## Bclaf1 – Bcl-2-associated transcription factor 1, Mus musculus [Q8K019] (entries 1 to 236 of 473)

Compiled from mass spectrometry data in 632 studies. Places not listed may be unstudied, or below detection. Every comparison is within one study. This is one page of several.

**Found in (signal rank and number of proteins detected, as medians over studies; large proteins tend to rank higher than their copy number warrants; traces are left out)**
- C2C12 myoblasts: #71 of 1700 (1 study)
- MH22a cells: #240 of 6300 (1 study)
- inhibitory forebrain neurons: #260 of 3800 (1 study)
- mIMCD-3 cells: #350 of 5100 (2 studies, 320 to 380)
- pluripotent stem cells: #440 of 7000 (1 study)
- spinal cord stem cell cultures: #380 of 4900 (1 study)
- embryo head: #470 of 7400 (1 study)
- spermatocytes: #480 of 7000 (1 study)
- lymph node T cells: #480 of 7000 (1 study)
- naive CD8+ T cells: #400 of 4700 (2 studies, 300 to 510)
- kidney medullary cells: #390 of 4200 (1 study)
- E0771 cells: #480 of 6000 (1 study)
- CGR8 cells: #490 of 6000 (1 study)
- blood progenitor cells: #580 of 8300 (1 study)
- activated splenocytes: #470 of 5000 (1 study)
- forebrain excitatory neurons: #460 of 4700 (1 study)
- MEF cells: #490 of 5100 (1 study)
- spermatogonia: #550 of 5900 (2 studies, 500 to 600)
- J774A.1 cells: #560 of 5900 (1 study)
- colon epithelium (Mus musculus with Citrobacter rodentium): #580 of 6300 (1 study)
- leukemia stem cells: #570 of 6100 (2 studies, 390 to 760)
- primary myoblasts: #530 of 5000 (2 studies, 500 to 560)
- GT1-7 cells: #490 of 4200 (1 study)
- posterior presomitic mesoderm: #660 of 7400 (1 study)
- ML-1 cells: #650 of 7000 (1 study)
- T cells: #570 of 5100 (4 studies, 450 to 900)
- spinal cord neural stem cells: #610 of 5400 (1 study)
- Hoxb8-FL cells: #420 of 2600 (1 study)
- anterior presomitic mesoderm: #730 of 7500 (1 study)
- IMG microglial cells: #740 of 7700 (2 studies, 340 to 1100)
- RIL-175 cells: #380 of 1900 (1 study)
- somites: #760 of 7500 (1 study)
- hepatoma cells: #810 of 8600 (1 study)
- neural stem cells: #540 of 3600 (4 studies, 490 to 870)
- LM3 cells: #700 of 5800 (1 study)
- MutuDC cells: #760 of 6400 (1 study)
- BMA3.1A7 cells: #720 of 5500 (1 study)
- lung adenocarcinoma cells: #720 of 5500 (1 study)
- fibroblasts: #780 of 6400 (2 studies, 620 to 930)
- ovary: #830 of 6900 (2 studies, 590 to 1100)
- spleen B cells: #770 of 5900 (2 studies, 730 to 810)
- preCFU-E bone marrow progenitors: #670 of 4400 (1 study)
- neural progenitor cells: #490 of 2400 (3 studies, 320 to 720)
- CD4+ T cells: #790 of 6100 (9 studies, middle half 660 to 840)
- Y1 cells: #590 of 3400 (1 study)
- B cells: #800 of 6000 (3 studies, 250 to 820)
- preMegE bone marrow progenitors: #660 of 4200 (1 study)
- induced regulatory T cells: #640 of 3800 (1 study)
- activated CD4+ T cells: #700 of 4600 (2 studies, 690 to 720)
- mast cells: #840 of 6600 (1 study)
- cerebral microvessels: #500 of 2300 (1 study)
- embryonic stem cells: #730 of 4900 (26 studies, middle half 540 to 1000)
- CD8+ T cells: #850 of 6500 (15 studies, middle half 750 to 1200)
- cancer-associated fibroblasts: #780 of 5500 (1 study)
- B16-F10 cells: #920 of 7400 (1 study)
- head: #820 of 5800 (1 study)
- cardiac endothelial cells: #500 of 2100 (1 study)
- skin fibroblasts: #790 of 5400 (1 study)
- embryo: #830 of 5700 (1 study)
- pancreatic epithelial cells: #800 of 5400 (1 study)
- microglia: #890 of 6100 (8 studies, middle half 780 to 1400)
- AML cells: #860 of 5600 (1 study)
- LSK hematopoietic stem and progenitor cells: #450 of 1500 (1 study)
- iKras PDAC cells: #840 of 5100 (1 study)
- Th17 cells: #790 of 4600 (2 studies, 660 to 930)
- marginal zone B cells: #830 of 4900 (1 study)
- dentate gyrus granule cell layer: #730 of 3700 (1 study)
- splenic marginal zone B cells: #830 of 4900 (1 study)
- Ba/F3 cells: #850 of 4900 (3 studies, 630 to 1100)
- forebrain: #1000 of 7600 (1 study)
- large intestine: #1000 of 7300 (1 study)
- lung tumor-derived cells: #520 of 1800 (1 study)
- small cell lung cancer cells: #920 of 5700 (1 study)
- Th2 cells: #1000 of 7200 (2 studies, 710 to 1400)
- NIH-3T3 cells: #830 of 4600 (8 studies, middle half 720 to 1100)
- RAW264.7 cells: #870 of 5100 (4 studies, 320 to 1200)
- MIN6 cells: #930 of 5600 (2 studies, 750 to 1100)
- round spermatids: #980 of 6100 (2 studies, 660 to 1300)
- Neuro-2a cells: #910 of 5200 (4 studies, 360 to 4300)
- bone marrow monocytes: #810 of 4100 (1 study)
- lineage-negative bone marrow cells: #810 of 4000 (1 study)
- cortical neurons (Mus musculus with West Nile virus): #900 of 4800 (1 study)
- spinal cord macrophages: #1200 of 8400 (1 study)
- intestinal organoids: #880 of 4600 (3 studies, 720 to 1300)
- osteoclasts: #760 of 3400 (1 study)
- muscle stem cells: #1000 of 5900 (2 studies, 970 to 1000)
- gastruloids: #930 of 5000 (1 study)
- activated B cells: #1200 of 7800 (2 studies, 860 to 1500)
- primary neurons: #1300 of 9200 (1 study)
- bEnd.3 cells: #970 of 5300 (2 studies, 800 to 1100)
- diaphragm: #1000 of 6100 (1 study)
- bone marrow inflammatory monocytes: #1100 of 6700 (1 study)
- bone marrow pro/pre-B cells: #860 of 4200 (1 study)
- small intestine epithelium: #870 of 4200 (2 studies, 590 to 1200)
- C2C12 cells: #1000 of 6100 (2 studies, 970 to 1100)
- lung tumor: #940 of 5000 (2 studies, 820 to 1100)
- CLU177 cells: #860 of 4100 (1 study)
- BV-2 cells: #1000 of 6000 (5 studies, 560 to 1600)
- cortical neurons: #1000 of 5500 (7 studies, 220 to 2000)
- cytotoxic T cells: #1100 of 6600 (5 studies, 930 to 1100)
- cortical GFP-negative cells: #860 of 3900 (2 studies, 840 to 870)
- liver sinusoidal endothelial cells: #1100 of 6500 (1 study)
- naive CD4+ T cells: #850 of 3800 (3 studies, 510 to 1300)
- femur: #1100 of 6200 (1 study)
- fetal liver HSPCs: #850 of 3800 (1 study)
- tenocytes: #1100 of 6200 (1 study)
- intestine: #1200 of 7600 (3 studies, 730 to 1700)
- AML12 cells: #890 of 4100 (3 studies, 870 to 940)
- immortalized bone marrow-derived macrophages: #930 of 4400 (5 studies, 290 to 1200)
- nucleus pulposus: #920 of 4300 (1 study)
- blood basophils: #860 of 3700 (1 study)
- neocortex: #1000 of 5100 (1 study)
- paw skin: #1200 of 6900 (2 studies, 970 to 1400)
- B16 cells: #1100 of 5600 (1 study)
- pre-B cells: #800 of 3000 (2 studies, 720 to 870)
- blastocyst: #960 of 4300 (4 studies, 900 to 1200)
- spleen T cells: #840 of 3300 (1 study)
- calvarial osteoblasts: #1000 of 4800 (1 study)
- intestinal epithelial cells: #1300 of 7300 (1 study)
- thymus: #1300 of 7900 (2 studies, 1200 to 1400)
- LLC cells: #1100 of 5500 (1 study)
- spleen: #1200 of 6600 (11 studies, middle half 1100 to 1500)
- cortical thymic epithelial cells: #810 of 2900 (1 study)
- cardiac outflow tract: #1200 of 6200 (1 study)
- peritoneal exudate cells: #1000 of 4700 (1 study)
- bone marrow neutrophils: #980 of 4000 (3 studies, 960 to 2200)
- alveolar type 2 cells: #970 of 3700 (1 study)
- hippocampal CA pyramidal cell layer: #990 of 3800 (1 study)
- neural retina: #1300 of 6200 (2 studies, 1100 to 1500)
- embryonic fibroblasts: #1100 of 4800 (26 studies, middle half 690 to 1400)
- hematopoietic stem cells: #640 of 1500 (3 studies, 410 to 710)
- kidney abscess (Mus musculus with Staphylococcus aureus): #770 of 2100 (1 study)
- testis: #1300 of 5500 (8 studies, middle half 920 to 1500)
- colon epithelial cells: #1200 of 4700 (5 studies, 840 to 1600)
- T-cell blasts: #1100 of 4100 (1 study)
- pelvis: #1400 of 6100 (1 study)
- mammary tumor cells: #930 of 2800 (2 studies, 870 to 980)
- immortalized macrophages: #1000 of 3400 (2 studies, 560 to 1500)
- MPC3 cells: #900 of 2500 (1 study)
- astrocytes: #1500 of 6800 (2 studies, 940 to 2000)
- neuroblastoma tumor: #1600 of 8200 (2 studies, 730 to 2600)
- hepatocytes: #1300 of 5300 (4 studies, 430 to 1600)
- forearm bone: #1500 of 6400 (1 study)
- RAW264.7 cells (Mus musculus with Streptococcus suis): #990 of 2800 (1 study)
- Hoxb8 progenitor cells: #1300 of 4800 (1 study)
- thalamus: #1800 of 8800 (1 study)
- retina: #1200 of 3800 (14 studies, middle half 1000 to 1300)
- hippocampal neurons: #1600 of 7300 (2 studies, 1400 to 1900)
- Paneth cells (Mus musculus with Salmonella enterica): #1300 of 4600 (1 study)
- muscle satellite cells: #990 of 2700 (1 study)
- pancreatic cancer cells: #1600 of 7100 (1 study)
- γδT17 cells: #1500 of 6100 (1 study)
- hematopoietic progenitor cells: #1600 of 6600 (1 study)
- blood myeloid cells: #1500 of 6000 (1 study)
- Hepa 1-6 cells: #1500 of 6100 (2 studies, 1300 to 1700)
- EpH4 cells: #820 of 1800 (1 study)
- reprogrammed hepatocytes: #1200 of 3800 (1 study)
- natural killer cells: #1300 of 4600 (2 studies, 700 to 1900)
- glomerular endothelial cells: #1200 of 4000 (1 study)
- Paneth cells: #1300 of 4600 (1 study)
- tail tendon: #970 of 2300 (1 study)
- stomach: #1800 of 7700 (3 studies, 1500 to 1900)
- lens: #1100 of 3100 (2 studies, 1100 to 1200)
- splenic red pulp macrophages: #1700 of 6400 (1 study)
- colon crypt stem cells: #840 of 1600 (1 study)
- glomeruli: #2100 of 9700 (1 study)
- abscess interface (Mus musculus with Staphylococcus aureus): #990 of 2200 (1 study)
- jejunum: #1700 of 6700 (2 studies, 1700 to 1800)
- NCU10K cells: #1300 of 3600 (1 study)
- cerebellum: #1400 of 4500 (10 studies, middle half 1300 to 1600)
- bone marrow-derived macrophages: #1500 of 5100 (11 studies, middle half 1100 to 1700)
- ileum: #1700 of 6100 (1 study)
- podocytes: #1600 of 5500 (2 studies)
- pancreatic islets: #1700 of 5900 (5 studies, 1000 to 3000)
- macrophages: #1600 of 5500 (2 studies, 740 to 2500)
- gonadal adipose tissue: #1700 of 6400 (1 study)
- skeletal muscle: #1600 of 5100 (4 studies, 1100 to 4600)
- circle of Willis: #1400 of 4000 (1 study)
- colon absorptive progenitor cells: #900 of 1600 (1 study)
- bone marrow: #1500 of 4400 (4 studies, 1100 to 1700)
- Pfa1 embryonic fibroblasts: #1200 of 2800 (1 study)
- lung neutrophils: #1400 of 4000 (2 studies, 1200 to 1600)
- colon enterocytes: #870 of 1500 (1 study)
- KP-1 cells: #1400 of 3600 (1 study)
- glomerulus: #1600 of 5100 (4 studies, 1100 to 3000)
- kidney glomerulus: #2100 of 8800 (1 study)
- distal colon: #1800 of 6000 (1 study)
- thoracic aorta: #2000 of 7900 (1 study)
- pericytes: #1600 of 5000 (1 study)
- bone marrow-derived dendritic cells: #1300 of 3200 (1 study)
- calvaria: #1600 of 4600 (1 study)
- kidney tubules: #1800 of 6100 (2 studies, 1200 to 2400)
- lung fibroblasts: #2000 of 7100 (1 study)
- lymph node fibroblastic reticular cells: #1200 of 2800 (1 study)
- type II pneumocytes: #940 of 1600 (1 study)
- mixed forebrain culture: #1400 of 3300 (1 study)
- colon (Mus musculus with Citrobacter rodentium): #1600 of 4700 (1 study)
- kidney cortex: #1000 of 1800 (1 study)
- peritoneal mast cells: #1700 of 4700 (1 study)
- splenic CD4+ T cells: #990 of 1700 (1 study)
- synovial fluid cells: #1400 of 3100 (1 study)
- proximal colon: #1900 of 5900 (1 study)
- lung: #1900 of 6300 (15 studies, middle half 1600 to 2300)
- cerebral cortex: #1800 of 5600 (12 studies, middle half 1600 to 2400)
- dorsal root ganglion: #2200 of 7900 (3 studies, 2000 to 3200)
- forepaw: #1500 of 3500 (1 study)
- back skin: #1500 of 3600 (1 study)
- granulosa cells: #1400 of 3200 (1 study)
- olfactory bulb: #1500 of 3600 (3 studies, 1200 to 1700)
- pulmonary artery smooth muscle cells: #1200 of 2200 (1 study)
- Hoxb8-derived macrophages: #1800 of 5100 (2 studies, 1600 to 2100)
- brain: #2000 of 5800 (31 studies, middle half 1300 to 2600)
- mesangial cells: #1500 of 3500 (1 study)
- kidney: #2000 of 5800 (19 studies, middle half 1400 to 2700)
- cortical cultures: #1400 of 2700 (2 studies, 560 to 2200)
- prefrontal cortex: #2000 of 5600 (4 studies, 1400 to 2300)
- epididymal white adipose tissue: #2000 of 5500 (4 studies, 1500 to 4900)
- cultured microglia: #2300 of 7000 (1 study)
- liver endothelial cells: #1700 of 4100 (1 study)
- dorsal root ganglion macrophages: #1200 of 1900 (1 study)
- frontal cortex: #2000 of 5400 (2 studies, 1700 to 2400)
- aorta: #1900 of 4600 (2 studies, 1000 to 2700)
- sciatic nerve: #2300 of 6700 (4 studies, 1800 to 2800)
- gastric epithelial cells: #1900 of 4400 (1 study)
- hypothalamus: #2300 of 6300 (5 studies, 1400 to 4300)
- TtT/GF cells: #1300 of 2000 (1 study)
- hippocampus: #2000 of 5100 (20 studies, middle half 1600 to 2400)
- striatum: #2200 of 6100 (6 studies, 920 to 3900)
- sublingual gland: #1800 of 3900 (1 study)
- visceral adipose tissue: #2300 of 6300 (2 studies, 1500 to 3100)
- embryonic cerebral cortex: #2300 of 6200 (2 studies, 2200 to 2300)
- quadriceps muscle: #1600 of 3100 (1 study)
- subcutaneous white adipose tissue: #2500 of 7100 (2 studies, 1700 to 3200)
- pancreas: #2600 of 7400 (2 studies, 2100 to 3000)
- liver: #2200 of 5200 (66 studies, middle half 1800 to 2600)
- C2C12 myotubes: #1900 of 3800 (3 studies, 930 to 2100)